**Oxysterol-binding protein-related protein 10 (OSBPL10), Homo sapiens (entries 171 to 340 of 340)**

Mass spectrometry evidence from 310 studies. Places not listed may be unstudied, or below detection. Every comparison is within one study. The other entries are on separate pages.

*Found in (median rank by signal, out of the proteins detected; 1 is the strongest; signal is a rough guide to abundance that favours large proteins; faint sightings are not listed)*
• GSC456 glioblastoma stem cells — no. 4500 of 7000 (1 study)
• MCF7 and T47D cells — no. 4700 of 7400 (1 study)
• GAMG cells — no. 4600 of 7000 (2 studies, 4400 to 4700)
• THP-1 macrophages — no. 4600 of 7100 (1 study)
• N/TERT-1 keratinocytes — no. 4600 of 6900 (1 study)
• valve interstitial cells — no. 4800 of 7600 (1 study)
• THP-1 macrophages (Homo sapiens with Vaccinia virus) — no. 4700 of 7200 (1 study)
• BLM cells — no. 5000 of 7700 (1 study)
• LS1034 cells — no. 5000 of 7900 (1 study)
• ovarian tumor — no. 5100 of 8100 (2 studies, 4000 to 6200)
• OV81.2 cells — no. 4800 of 7200 (1 study)
• iPSC-derived endothelial cells — no. 4700 of 6700 (1 study)
• Mast97 cells — no. 5400 of 8700 (1 study)
• kidney tubulointerstitium — no. 4700 of 6800 (1 study)
• cholangiocytes — no. 5000 of 7500 (1 study)
• SUM159PT cells — no. 4900 of 7200 (1 study)
• skin organoid epidermis — no. 4900 of 7100 (1 study)
• TT cells — no. 5200 of 8100 (1 study)
• CD4+ T cells — no. 5100 of 7700 (1 study)
• 1BR3-hTERT cells — no. 5000 of 7400 (1 study)
• EBC-1 cells — no. 4900 of 7100 (1 study)
• MIA PaCa-2 cells — no. 5500 of 8600 (1 study)
• T-REx-293 cells — no. 5600 of 8900 (1 study)
• blood outgrowth endothelial cells — no. 5500 of 8300 (1 study)
• NCI-H660 cells — no. 5800 of 9500 (1 study)
• cardiac endothelial cells — no. 5500 of 8400 (1 study)
• glioma stem cells — no. 5600 of 8500 (2 studies, 4700 to 6500)
• IMR-90 cells — no. 5800 of 8800 (1 study)
• endothelial colony forming cells — no. 5600 of 8300 (1 study)
• HAP1 cells — no. 6000 of 9000 (2 studies, 5800 to 6300)
• SK-MEL-28 cells — no. 6600 of 11000 (1 study)
• head and neck squamous cell carcinoma tumor — no. 6300 of 9200 (1 study)
• D283 Med cells — no. 6700 of 9600 (1 study)

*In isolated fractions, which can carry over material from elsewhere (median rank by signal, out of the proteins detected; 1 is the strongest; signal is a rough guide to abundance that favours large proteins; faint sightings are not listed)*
• plasma cells, cell surface — no. 1000 of 3500 (1 study)
• angular gyrus, sarkosyl-insoluble fraction — no. 2200 of 7500 (1 study)

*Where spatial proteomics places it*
• cytosol — SGBS adipocytes, SGBS preadipocytes
• plasma membrane (UniProt gives cytoplasm and cytoskeleton) — A549 cells

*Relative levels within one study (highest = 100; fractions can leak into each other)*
• thyroid cancer cells 100, kidney cancer cell lines 98, central nervous system cancer cell lines 84, skin cancer cell lines 80, down to haematopoietic and lymphoid cancer cell lines 30
• MDA-MB-231 cells 100, MDA-MB-468 cells 79, MDA-MB-453 cells 70, SUM185PE cells 64, down to BT-549 cells 45
• induced pluripotent stem cells 100, embryoid bodies 43, foreskin fibroblasts 24
• induced pluripotent stem cells 100, HT-29 cells 92, RKO cells 18
• embryonic stem cells 100, embryoid bodies 69, foreskin fibroblasts 54
• A375 cells 100, SK-MEL-1 cells 50, SH-4 cells 47, RPMI-7951 cells 42, down to SK-MEL-3 cells 35
• MN-60 cells 100, Kasumi-2 cells 89, SUP-B15 cells 69, TMD5 cells 57, down to MOLT-17 cells 8
• U2OS cells 100, HCT116 cells 43, RPE1 cells 41, HEK293T cells 35
• HuH-6 cells 100, SNU-387 cells 51, HepG2 cells 49, SNU-182 cells 37, down to PLC/PRF/5 cells 16
• LPS141 cells 100, SK-MEL-2 cells 64, MCF7 cells 64, SK-MEL-147 cells 50, down to NCI-H1975 cells 23
• PANC-1 cells 100, AsPC-1 cells 77, HPAC cells 46, Panc 10.05 cells 28, down to SW1990 cells 24
• Huh-6 cells 100, SNU-387 cells 51, HepG2 cells 49, SNU-182 cells 37, down to PLC/PRF/5 cells 16

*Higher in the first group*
• osteogenic induction for 14 days vs growth medium (day 0), mock control cells — human ASC/TERT1 adipose-derived mesenchymal stem cells carrying an empty vector — 2.1-fold (n=3)
• osteogenic induction for 14 days vs growth medium (day 0), control shRNA cells — human ASC/TERT1 adipose-derived mesenchymal stem cells carrying a control shRNA vector — 3.3-fold (n=3)
• SARS-CoV-2 infection (24 h) vs mock — human Calu-3 cells — 1.4-fold (n=3)
• p62 knockdown vs control shRNA — cultured human cancer cells carrying mutant p53 R273H — 1.5-fold (n=2)
• doxycycline-induced EWSR1-FLI1 knockdown vs untreated — human EW-1 Ewing sarcoma cells with doxycycline-inducible EWSR1-FLI1 shRNA — 1.6-fold (n=3)
• BRG1 knockout after 8 months vs early time point — human HCT116 colorectal cancer cells — 1.4-fold (n=2)
• passage 0 vs day 17 of differentiation — human induced pluripotent stem cells differentiated into keratinocytes in culture — 3.4-fold (n=5)
• chronic BRAF-inhibitor resistant vs parental, both DMSO-treated — human K029A melanoma cells — 1.8-fold (n=3)
• differentiation day 1 (24 h) vs proliferating myoblasts (day -1) — immortalized human KM155C25 skeletal muscle satellite cells — 1.3-fold (n=3)
• TGF-β1 (10 days) vs untreated — human MCF10A cells — 1.4-fold (n=2)
• FGF4 (24 h) vs control — human MCF-7 breast cancer cells — 1.7-fold (n=3)
• long-term estrogen-deprived (LTED) vs parental, both serum-starved and unstimulated — human MCF7 breast cancer cells — 1.7-fold (n=3)
• PC3 prostate cancer cells vs benign RWPE-1 cells, both in MEM — human PC3 prostate cancer cells vs human RWPE-1 benign prostate epithelial cells — 2.5-fold (n=3)
• JNJ-64619178 plus indisulam (96 h) vs DMSO — human PSN1 pancreatic cancer cells — 1.8-fold (n=8)
• 10 µM TBBPA vs DMSO (8 days) — in vitro differentiated human SGBS adipocytes — 1.6-fold (n=4)
• SW620 vs SW480 cells — human SW620 colorectal adenocarcinoma cells vs human SW480 colorectal adenocarcinoma cells — 2.1-fold (n=3)
• day 60 vs day 40 — intact dorsal forebrain-enriched telencephalic organoids grown from human H9 embryonic stem cells — 1.5-fold (n=3)
• H2O2 (5 min) vs untreated — chromatin fraction of human U2OS cells — 1.9-fold (n=4)
• H2O2 (20 min) vs untreated — chromatin fraction of human U2OS cells — 1.6-fold (n=4)
• 1 nM R1881 for 28 h vs DMSO — human VCaP prostate cancer cells after 2 days in hormone-deprived medium — 1.6-fold (n=3)

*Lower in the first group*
• SARS-CoV-2 infection vs mock — primary human brain astrocytes cultured from healthy cortical tissue — 1.5-fold (n=3)
• HIV-1 and SARS-CoV-2 co-infection vs mock — primary human brain astrocytes cultured from healthy cortical tissue — 1.7-fold (n=3)
• EBV infection (2 days) vs uninfected — primary B cells isolated from human peripheral blood and cultured — 2.3-fold (n=3)
• EBV infection (4 days) vs uninfected — primary B cells isolated from human peripheral blood and cultured — 3.9-fold (n=3)
• EBV infection (7 days) vs uninfected — primary B cells isolated from human peripheral blood and cultured — 4.9-fold (n=3)
• EBV infection (14 days) vs uninfected — primary B cells isolated from human peripheral blood and cultured — 6.5-fold (n=3)
• EBV infection (28 days) vs uninfected — primary B cells isolated from human peripheral blood and cultured — 8.4-fold (n=3)
• 96 h after BCR stimulation vs before stimulation — primary chronic lymphocytic leukemia B cells from peripheral blood of patients, cultured ex vivo — 2.9-fold (n=6)
• embryoid bodies vs iPSCs — embryoid bodies differentiated from human hi12 iPSCs vs human hi12 induced pluripotent stem cells — 2.2-fold (n=3)
• embryoid body differentiation vs undifferentiated stem cells — embryoid bodies differentiated from human H9 embryonic stem cells vs human H9 embryonic stem cells — 1.4-fold (n=3)
• embryoid body differentiation vs undifferentiated stem cells — embryoid bodies differentiated from human HS980 embryonic stem cells vs human HS980 embryonic stem cells — 1.4-fold (n=3)
• replicative senescent vs proliferative — NP-40-insoluble fraction of human IMR90 lung fibroblasts — 1.7-fold (n=4)
• replicative senescent vs proliferative, both ATP-supplemented — NP-40-insoluble fraction of human IMR90 lung fibroblasts — 1.7-fold (n=4)
• replicative senescent vs proliferative, both ATP-supplemented — NP-40-soluble fraction of human IMR90 lung fibroblasts — 1.5-fold (n=4)
• day 1 vs day 0 of neuronal differentiation — H9 human embryonic stem cells differentiating into induced neurons by NGN2 induction — 1.4-fold (n=2)
• day 2 vs day 0 of neuronal differentiation — H9 human embryonic stem cells differentiating into induced neurons by NGN2 induction — 2.1-fold (n=2)
• day 4 vs day 0 of neuronal differentiation — H9 human embryonic stem cells differentiating into induced neurons by NGN2 induction — 3.4-fold (n=2)
• day 6 vs day 0 of neuronal differentiation — H9 human embryonic stem cells differentiating into induced neurons by NGN2 induction — 3.9-fold (n=2); this study has 3 more such comparisons
• day 7 of neuronal induction vs undifferentiated iPSCs — human iPSC-derived cells carrying doxycycline-inducible NGN2, cultured feeder-free — 4.5-fold (n=3)
• day 14 of neuronal induction vs undifferentiated iPSCs — human iPSC-derived cells carrying doxycycline-inducible NGN2, cultured feeder-free — 2.1-fold (n=3)
• day 17 of differentiation vs day 0 — human induced pluripotent stem cells differentiated into keratinocytes in culture — 2.7-fold (n=5)
• day 3 of neuronal differentiation vs undifferentiated iPSCs — human KOLF2.1J iPSCs differentiated into neurons in culture — 6.7-fold (n=5)
• day 10 of neuronal differentiation vs undifferentiated iPSCs — human KOLF2.1J iPSCs differentiated into neurons in culture — 4.3-fold (n=5)
• day 14 of neuronal differentiation vs undifferentiated iPSCs — human KOLF2.1J iPSCs differentiated into neurons in culture — 5.6-fold (n=5)
• day 21 of neuronal differentiation vs undifferentiated iPSCs — human KOLF2.1J iPSCs differentiated into neurons in culture — 2.1-fold (n=5)
• day 28 of neuronal differentiation vs undifferentiated iPSCs — human KOLF2.1J iPSCs differentiated into neurons in culture — 2.1-fold (n=5)
• day 3 vs day 0 of doxycycline-induced NGN3 differentiation — human NGN3-inducible iPSC-derived neurons (NGN3m line) differentiated in culture — quantified only in Day 0 (n=3)
• day 5 vs day 0 of doxycycline-induced NGN3 differentiation — human NGN3-inducible iPSC-derived neurons (NGN3m line) differentiated in culture — quantified only in Day 0 (n=3)
• day 7 of differentiation vs day 0 iPSCs — human Ff-I01 iPSCs differentiated into hepatocyte-like cells in 2D culture — 2.7-fold (n=3)
• day 9 of differentiation vs day 0 iPSCs — human Ff-I01 iPSCs differentiated into hepatocyte-like cells in 2D culture — 2.6-fold (n=3)
• day 11 of differentiation vs day 0 iPSCs — human Ff-I01 iPSCs differentiated into hepatocyte-like cells in 2D culture — 2.3-fold (n=3)
• day 13 of differentiation vs day 0 iPSCs — human Ff-I01 iPSCs differentiated into hepatocyte-like cells in 2D culture — 2.3-fold (n=3)
• day 21 of differentiation vs day 0 iPSCs — human Ff-I01 iPSCs differentiated into hepatocyte-like cells in 2D culture — 2.7-fold (n=3)
• basal-out suspension culture vs Matrigel culture, both in differentiation medium for 6 days — human jejunal enteroids derived from adult stem cells — 4.9-fold (n=4)
• apical-out suspension culture vs Matrigel culture, both in differentiation medium for 6 days — human jejunal enteroids derived from adult stem cells — 4.7-fold (n=4)
• day 59 duct-like organoids vs day 13 pancreatic progenitors — pancreatic cells differentiated in vitro from human embryonic stem cell line HUES8 — 1.3-fold (n=3)
• 2% DMSO vs N2B27 medium without DMSO — human naive pluripotent stem cells differentiated in 2D culture toward trophectoderm — 1.6-fold
• 32 °C vs 37 °C in non-silencing control cells — human U-2 OS osteosarcoma cells — 1.7-fold (n=4)
• 32 °C vs 37 °C in CPSF6 knockdown cells — human U-2 OS osteosarcoma cells — 1.5-fold (n=4)

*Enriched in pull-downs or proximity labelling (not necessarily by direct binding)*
• HA lysosome IP vs FLAG control IP, both mepazine-treated — lysosome immunoprecipitates (LysoIP, HA-tagged) from patient-derived glioblastoma stem-like cells vs FLAG-tag control immunoprecipitates from patient-derived glioblastoma stem-like cells — quantified only in HA mepazine (n=4)
• TurboID-TMEM192 vs cytosolic TurboID-NES, both after starvation and replenishment — streptavidin pull-downs of biotinylated proteins from human Flp-In T-REx 293 cells expressing TurboID fusions — quantified only in TMEM192 replenished (n=3)
• lysosomal APEX2 (LAMP1) vs cytosolic APEX2 (NES) — streptavidin pull-downs of APEX2-biotinylated proteins from human HEK293T cells — 3-fold (n=3)
• RPA70 pull-down vs IgG control — anti-RPA70 immunoprecipitates from FACS-sorted G1-phase human U-2 OS FUCCI cells vs anti-IgG control immunoprecipitates from FACS-sorted G1-phase human U-2 OS FUCCI cells — quantified only in RPA70 IP (n=4)
• MCL1 pull-down vs control IgG, in HUWE1 siRNA cells — immunoprecipitates from human U2OS cells — quantified only in MCL1 IP, HUWE1 knockdown (n=3)

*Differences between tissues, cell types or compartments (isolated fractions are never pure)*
• late vs early endosomes, infected without amphotericin B — Homo sapiens A549 cells — 2.2-fold higher (n=3)
• fibroblasts vs iPSCs — Homo sapiens — 4-fold lower (n=3)
• foreskin fibroblasts vs H9 embryonic stem cells — Homo sapiens — 1.6-fold lower (n=3)
• foreskin fibroblasts vs HS980 embryonic stem cells — Homo sapiens — 1.8-fold lower (n=3)
• HepG2 cells vs PH5CH hepatocytes — Homo sapiens — 2-fold higher (n=3)
• hiPS cells vs HEK293 cells, both carrying inducible KRAB-dCas9 — Homo sapiens — 13-fold higher (n=3)
• KURAMOCHI vs NIHOVCAR3 cells — Homo sapiens — 1.5-fold lower (n=6)
• RKO cells vs iPSCs — Homo sapiens — 5.5-fold lower (n=3)

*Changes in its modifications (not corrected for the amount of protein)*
• S16 phosphorylation (Q9BXB5): vvDD-IL2 vaccinia virus infection vs mock — human PANC-1 pancreatic carcinoma cells — 2.1-fold higher (n=4)
• S188 phosphorylation (Q9BXB5): 10% serum (10 min) vs untreated — human HaCaT cells — 35-fold higher (n=4)
• S188 phosphorylation (Q9BXB5): 10% serum (10 min) vs untreated — human ML-1 cells — 3.3-fold higher (n=4)
• S199 phosphorylation (Q9BXB5): 10% serum (10 min) vs untreated — human HaCaT cells — 11-fold lower (n=4)
• S201 phosphorylation (Q9BXB5): HBSS starvation (1 h) vs fed DMEM — human A549 cells — 1.6-fold lower (n=6)
• S201 phosphorylation (Q9BXB5): 10% serum (10 min) vs untreated — human BT-474 cells — 1.6-fold lower (n=4)
• S201 phosphorylation (Q9BXB5): 10% serum (10 min) vs untreated — human DLD-1 cells — 3.3-fold lower (n=4)
• S201 phosphorylation (Q9BXB5): 10% serum (10 min) vs untreated — human HaCaT cells — 9.3-fold lower (n=4)
• S201 phosphorylation (Q9BXB5): Salmonella infection (30 min) vs uninfected — human HCT116 cells — 3.6-fold lower (n=3)
• S201 phosphorylation (Q9BXB5): Salmonella infection (2 h) vs uninfected — human HCT116 cells — 3.5-fold lower (n=3)
• S209 phosphorylation (Q9BXB5): 10% serum (10 min) vs untreated — human DLD-1 cells — 4.8-fold higher (n=4)
• S209 phosphorylation (Q9BXB5): 10% serum (10 min) vs untreated — human HaCaT cells — 43-fold higher (n=4)
• S209 phosphorylation (Q9BXB5): Salmonella infection (30 min) vs uninfected — human HCT116 cells — 1.8-fold higher (n=3)
• S209 phosphorylation (Q9BXB5): 10% serum (10 min) vs untreated — human HepG2 cells — 2.8-fold higher (n=4)
• S209 phosphorylation (Q9BXB5): 10% serum (10 min) vs untreated — human ML-1 cells — 6.4-fold higher (n=4)
• S209 phosphorylation (Q9BXB5): cisplatin for 24 h vs untreated, V5 control cells — human OVCAR5 ovarian cancer cells — 2.2-fold lower (n=4)
• S209 phosphorylation (Q9BXB5): LB-100 (4 µM, 12 h) vs untreated — human SW-480 colorectal adenocarcinoma cells — quantified only in LB-100 (n=4)
• S223 phosphorylation (Q9BXB5): LB-100 (4 µM, 12 h) vs untreated — human SW-480 colorectal adenocarcinoma cells — 2.7-fold higher (n=4)
• S232 phosphorylation (Q9BXB5): 10% serum (10 min) vs untreated — human ML-1 cells — 29-fold higher (n=4)
• S26 phosphorylation (Q9BXB5): doxycycline-induced KRAS G12D vs vehicle — human iPSC-derived alveolar epithelial type 2 cells carrying doxycycline-inducible KRAS G12D — 1.4-fold lower (n=4)
• S30 phosphorylation (Q9BXB5): CT45 siRNA vs control siRNA, untreated — human 59M ovarian cancer cells — 2.3-fold lower (n=4)
• S30 phosphorylation (Q9BXB5): 10% serum (10 min) vs untreated — human HaCaT cells — 2.4-fold lower (n=4)
• S30 phosphorylation (Q9BXB5): okadaic acid vs untreated — human retinal pigment epithelial cells — 1.8-fold higher (n=3)
• S30 phosphorylation (Q9BXB5): DYRK1B-SFB overexpression (doxycycline, 36 h) vs DYRK1B control line — human RPE1 epithelial cells — 1.3-fold lower (n=2)
• S322 phosphorylation (Q9BXB5): 10% serum (10 min) vs untreated — human ML-1 cells — 3.8-fold higher (n=4)
• S505 phosphorylation (Q9BXB5): 2 µM rosiglitazone vs solvent control — differentiated human SGBS adipocytes at day 12 — 6.8-fold lower (n=4)
• S505 phosphorylation (Q9BXB5): differentiated adipocytes (solvent) vs preadipocytes — differentiated human SGBS adipocytes at day 12 vs human SGBS preadipocytes — quantified only in solvent (n=4)
• S507 phosphorylation (Q9BXB5): 10% serum (10 min) vs untreated — human cardiac myocytes (HCM) in culture — 1.7-fold lower (n=4)
• S507 phosphorylation (Q9BXB5): 10% serum (10 min) vs untreated — human HaCaT cells — 1.6-fold lower (n=4)
• S507 phosphorylation (Q9BXB5): 2 µM rosiglitazone vs solvent control — differentiated human SGBS adipocytes at day 12 — 5.6-fold lower (n=4)
• S507 phosphorylation (Q9BXB5): differentiated adipocytes (solvent) vs preadipocytes — differentiated human SGBS adipocytes at day 12 vs human SGBS preadipocytes — 11-fold higher (n=4)
• S510 phosphorylation (Q9BXB5): 2 µM rosiglitazone vs solvent control — differentiated human SGBS adipocytes at day 12 — 4-fold lower (n=4)
• S510 phosphorylation (Q9BXB5): differentiated adipocytes (solvent) vs preadipocytes — differentiated human SGBS adipocytes at day 12 vs human SGBS preadipocytes — 5.6-fold higher (n=4)
• S54 phosphorylation (Q9BXB5): 10% serum (10 min) vs untreated — human ML-1 cells — 79-fold lower (n=4)
• S56 phosphorylation (Q9BXB5): 14H SGK inhibitor vs DMSO, both with IGF1 — human HEK293 cells — 1.7-fold higher (n=3)
• S57 phosphorylation (Q9BXB5): cisplatin for 24 h vs untreated, V5-CT45 cells — human OVCAR5 ovarian cancer cells — 4.2-fold higher (n=4)
• S57 phosphorylation (Q9BXB5): vvDD-IL2 vaccinia virus infection vs mock — human PANC-1 pancreatic carcinoma cells — 1.3-fold lower (n=4)
• S64 phosphorylation (Q9BXB5): 10% serum (10 min) vs untreated — human DLD-1 cells — 1.9-fold lower (n=4)
• S64 phosphorylation (Q9BXB5): MRTX1257 (72 h) vs DMSO — human NCI-H358 lung cancer cells — 1.3-fold lower (n=4)
• S64 phosphorylation (Q9BXB5): 10% serum (10 min) vs untreated — human HaCaT cells — 3-fold lower (n=4)
• S64 phosphorylation (Q9BXB5): cisplatin for 24 h vs untreated, V5 control cells — human OVCAR5 ovarian cancer cells — 2.5-fold higher (n=4)
• S64 phosphorylation (Q9BXB5): cisplatin for 24 h vs untreated, V5-CT45 cells — human OVCAR5 ovarian cancer cells — 3.2-fold higher (n=4)
• S64 phosphorylation (Q9BXB5): vvDD-IL2 vaccinia virus infection vs mock — human PANC-1 pancreatic carcinoma cells — 1.3-fold lower (n=4)
• S64 phosphorylation (Q9BXB5): USP7 inhibitor (2 h) vs untreated — human retinal pigment epithelial cells — 2-fold higher (n=3)
• S64 phosphorylation (Q9BXB5): USP7 inhibitor (4 h) vs untreated — human retinal pigment epithelial cells — 1.7-fold higher (n=2)
• S64 phosphorylation (Q9BXB5): okadaic acid vs untreated — human retinal pigment epithelial cells — 2.4-fold higher (n=3)
• S64 phosphorylation (Q9BXB5): 4 days vs 0 min of differentiation — human pluripotent stem cells differentiating into cerebral organoids — 1.7-fold lower (n=4)
• S64 phosphorylation (Q9BXB5): 8 days vs 0 min of differentiation — human pluripotent stem cells differentiating into cerebral organoids — 1.4-fold lower (n=4)
• S64 phosphorylation (Q9BXB5): SP600125 (10 µM, 48 h) vs DMSO — human U2OS cells — 1.3-fold lower (n=3)